# PF3D7_0704300, Uncharacterized protein, Plasmodium falciparum [A0A143ZVW7]

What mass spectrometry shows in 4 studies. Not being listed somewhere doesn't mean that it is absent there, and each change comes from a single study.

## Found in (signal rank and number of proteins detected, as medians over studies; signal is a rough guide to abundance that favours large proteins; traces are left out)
- gametocytes — #660 of 4300 (1 study)
- cultured cells (Plasmodium falciparum with Homo sapiens) — #780 of 2500 (1 study)
- asexual blood stage (Plasmodium falciparum with Homo sapiens) — #2000 of 5900 (1 study)
- cultured cells — #1700 of 3800 (2 studies, 1400 to 1900)

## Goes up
- Plasmodium falciparum parasites in cultured human red blood cells, whole cell lysate; GID2 knockout vs wild type: 1.8x (n=5)